**LTP110-A (Non-specific lipid-transfer protein 3) in Oryza sativa [Q2QYL3]**

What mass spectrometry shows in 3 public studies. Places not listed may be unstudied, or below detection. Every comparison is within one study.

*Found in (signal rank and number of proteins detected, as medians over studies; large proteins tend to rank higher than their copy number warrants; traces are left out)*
• seedling  #200 of 4200 (1 study)
• shoot  #340 of 4300 (1 study)
• shoot (Oryza sativa with Rhizoctonia solani)  #390 of 4300 (1 study)
• seed  #2700 of 6000 (1 study)

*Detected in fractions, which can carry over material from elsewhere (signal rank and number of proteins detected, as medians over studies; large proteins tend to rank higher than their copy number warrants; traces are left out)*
• shoot, extracellular vesicles (Oryza sativa with Rhizoctonia solani)  #560 of 3300 (1 study)
• shoot, extracellular vesicles  #740 of 3900 (1 study)

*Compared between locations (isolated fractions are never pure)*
• Oryza sativa; seed vs leaf: quantified only in seed (n=3)